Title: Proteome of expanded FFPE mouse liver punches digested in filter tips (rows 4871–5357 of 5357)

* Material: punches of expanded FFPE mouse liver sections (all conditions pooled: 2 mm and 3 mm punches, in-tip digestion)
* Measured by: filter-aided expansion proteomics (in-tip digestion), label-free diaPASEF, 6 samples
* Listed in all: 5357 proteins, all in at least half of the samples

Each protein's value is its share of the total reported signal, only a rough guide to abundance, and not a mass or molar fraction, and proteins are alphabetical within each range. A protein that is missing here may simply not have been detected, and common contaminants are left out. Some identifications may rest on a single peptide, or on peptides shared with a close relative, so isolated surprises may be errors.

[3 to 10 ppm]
* Abhd10
* Ablim3
* Accs
* Acot3
* Actr8
* Acyp2
* Adam23
* Adarb1
* Adcy9
* Aff1
* Afm
* Ago3
* Ahr
* Aif1
* Akt1
* Alkbh7
* Ampd3
* Anapc1
* Anapc2
* Angel2
* Angptl6
* Angptl8
* Ankrd52
* Ano1
* Ap4b1
* Ap4s1
* Ap5b1
* Apcs
* Apoc4
* Arap3
* Arhgap12
* Arhgap18
* Arhgap32
* Arl6
* Armc5
* Armh3
* Arnt
* Arsa
* Asb13
* Asb6
* Atp13a2
* B3galt1
* B3GNT2
* Bak1
* Bcar1
* Bcar3
* Bmp1
* Bnip3l
* Borcs5
* Bpnt2
* Brd2
* Brix1
* C1galt1c1
* C1qa
* Camk1d
* Camlg
* Caskin2
* Cbx1
* Cc2d1a
* Ccdc12
* Ccdc9
* Cd151
* Cd180
* Cd300lg
* Cd74
* Cdc42bpa
* Cdk2
* Cebpa
* Cers6
* Cfap20
* Chchd5
* Chmp5
* Chrac1
* Ciao2b
* Cic
* Ckm
* Clca3a1
* Clec12a
* Clec3b
* Cln8
* Cnot2
* Coch
* Col6a5
* Coq4
* Cox18
* Crbn
* Csgalnact1
* Ctbs
* Cyb5r4
* Cyp17a1
* Cyp2c55
* Cyp2j6
* Dctn6
* Dgat2
* Dgkz
* Dhx8
* Diablo
* Dido1
* Dmac2
* Dnajc9
* Dnmbp
* Dock10
* Dock2
* Dock5
* Dock9
* Dolk
* Dop1a
* Dph5
* Dqx1
* Dr1
* Dtd2
* Dxo
* Edem1
* Edem2
* Efnb1
* Ehmt1
* Eif4e2
* Elp6
* Emc9
* Entpd8
* Epn2
* Epx
* Erbb3
* Ercc4
* Esf1
* Etnk1
* Exog
* Fbxo21
* Fbxo4
* Fbxw8
* Ferry3
* Fhl1
* Fmo2
* Galnt4
* Gata4
* Gcgr
* Gle1
* Glmn
* Glmp
* Gnai1
* Golph3
* Golt1b
* Gorasp1
* Gp1bb
* Gpn1
* Grwd1
* Gtpbp3
* Gtpbp6
* Gtpbp8
* Gucy1a1
* Hdac11
* Helb
* Helz
* Hgsnat
* Hint3
* Homer1
* Hsd3b2
* Hspa1l
* Icmt
* Ifi30
* Igfbp4
* Il18
* Inpp4a
* Inpp5k
* Insig2
* IntS13
* Ints14
* Ints4
* Ints9
* Ireb2
* Irf2bp2
* Itgal
* Itpk1
* Jmjd7
* Kank3
* Kcmf1
* Kcnn2
* Kctd10
* Khnyn
* Kif3b
* Klc1
* Klhdc10
* Klhdc7a
* Kptn
* Ky
* Lad1
* Lama4
* Lect2
* Lnx2
* Lrch3
* Lrp5
* Lrrc3
* Lztr1
* Lzts3
* Map3k7
* Mapk12
* Mapkapk3
* Mapre2
* Mark3
* Mb
* Mbd3
* Mbp
* Mcl1
* Mcrip1
* Med12
* Mertk
* Mettl1
* Mettl17
* Mfsd3
* Mfsd4b1
* Mgmt
* Mink1
* Mknk1
* Mmrn2
* Morc3
* Morf4l1
* Mpo
* Mrpl33
* Mrpl34
* Mrpl42
* Msi2
* Msl1
* Mtfmt
* Mtfr1
* Mtmr6
* Mtrf1
* Mul1
* Myd88
* Myo7a
* Nab1
* Nadk
* Nat8f5
* Nbeal2
* Ncbp3
* Ncoa2
* Ndufaf5
* Nek6
* Nf2
* Nfkb2
* Ngdn
* Ngrn
* Nifk
* Nle1
* Noc3l
* Noc4l
* Nol3
* Npnt
* Nrbp2
* Nsd3
* Ntm
* Nup58
* Ocrl
* Otud1
* Pam16
* Pcid2
* Pcnp
* Pcnx3
* Pdcd2l
* Pdrg1
* Pdzd11
* Pecam1
* Pemt
* Pfkfb2
* Pggt1b
* Pias1
* Pid1
* Pigl
* Pip4k2b
* Pja1
* Pld1
* Pld4
* Plek
* Plekhf1
* Polg
* Polr1g
* Pomp
* Ppan
* Ppie
* Prkag2
* Prorp
* Prpf39
* Pstk
* Pten
* Ptma
* Ptprg
* Pus10
* Pwp2
* Pycard
* Pygm
* Qtrt1
* Qtrt2
* Rab4b
* Rabgef1
* Rassf7
* Rbbp6
* Rbfox2
* Rcl1
* Rcn2
* Reps1
* Reps2
* Rftn1
* Rhoc
* Ring1
* Ripk3
* Rnf170
* Rnf40
* Rpa3
* Rps6ka4
* Rrp1
* Rspry1
* Sdcbp
* Sdf4
* Senp3
* Senp8
* Septin6
* Serpina3m
* Serpine2
* Slc17a5
* Slc20a2
* Slc22a4
* Slc25a40
* Slc35d2
* Slc6a6
* Slc7a6os
* Smad1
* Smarcal1
* Smarcb1
* Smug1
* Smurf2
* Snrpc
* Snx15
* Snx30
* Sppl2a
* Spryd7
* Srd5a3
* Srp19
* Ss18
* Stap2
* Stk3
* Stmn1
* Strbp
* Sult1c2
* Sumo3
* Suz12
* Syngr2
* Synrg
* Szrd1
* Szt2
* Taf10
* Taf5
* Tarbp2
* Tbc1d1
* Tbc1d22a
* Tbc1d2b
* Tdrd3
* Terf1
* Tfb2m
* Them6
* Thoc1
* Tmem131
* Tmem176a
* Tmem186
* Tmem245
* Tmem256
* Tmem259
* Tmem53
* Tns3
* Tomm40l
* Tomm7
* Top1mt
* Tp53rkb
* Tpst1
* Trafd1
* Treml1
* Trex1
* Trim26
* Trim3
* Trim32
* Trmt44
* Tsku
* Tspan14
* Txnip
* Tyms
* Ubac1
* Ubap2
* Ubqln2
* Upp2
* Urb1
* Usp2
* Usp34
* Usp38
* Usp46
* Utp20
* Utp25
* Utp3
* Vma12
* Vps8
* Wars2
* Wdr18
* Wdr45
* Wdr55
* Wdr59
* Wdr89
* Wipi2
* Xpo4
* Ybx3
* Yif1a
* Zfpl1
* Zhx3
* Znf593
* Znf830

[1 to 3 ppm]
* Ablim2
* Airim
* Apbb1ip
* Apof
* B3galt6
* Bcat2
* C1d
* Cadm3
* Ccdc91
* Cfdp1
* Cln3
* Cox16
* Ctc1
* Cxxc1
* Cyria
* Dcaf10
* Ddx51
* Dhx40
* Exo1
* Gabpa
* Gga2
* Gipc3
* Glrx2
* Gsap
* Gtf2f1
* Gtpbp10
* Igfbp7
* Irak1
* Itpkc
* Kdm2a
* Klhl22
* Lbh
* Lcp2
* Lrch1
* Luzp1
* Mctp2
* Mettl2
* Mnat1
* Myo9b
* Ncor2
* Nom1
* Pan2
* Pdgfrb
* Plcg2
* Poglut2
* Polr3b
* Ptprb
* Rasa3
* Rnf135
* Rnf2
* Rnf216
* S100a8
* Samd4b
* Sdad1
* Sdhaf4
* Sfswap
* Slc39a11
* Smg7
* Tbl1xr1
* Thap11
* Tktl2
* Tmem267
* Trappc10
* Tsen54
* Twnk
* Ube2f
* Ubl5
* Vezt
* Wdr44
* Yipf6
* Zc3h4
* Zfyve19
* Zyg11b

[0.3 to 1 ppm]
* Hmga2
* Map3k4
* Rtf1